== Schizosaccharomyces pombe mip1 (Target of rapamycin complex 1 subunit mip1) [P87141] ==

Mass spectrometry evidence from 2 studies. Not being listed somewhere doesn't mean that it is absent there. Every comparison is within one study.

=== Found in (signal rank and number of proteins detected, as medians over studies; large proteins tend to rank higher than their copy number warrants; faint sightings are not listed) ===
  cultured cells — #2200 of 3600 (1 study)

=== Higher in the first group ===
  Schizosaccharomyces pombe whole-cell lysates; phosphate-free medium for 8 h vs before starvation: 1.4-fold
  Schizosaccharomyces pombe whole-cell lysates; phosphate-free medium for 12 h vs before starvation: 1.6-fold
  Schizosaccharomyces pombe whole-cell lysates; phosphate-free medium for 24 h vs before starvation: 2.1-fold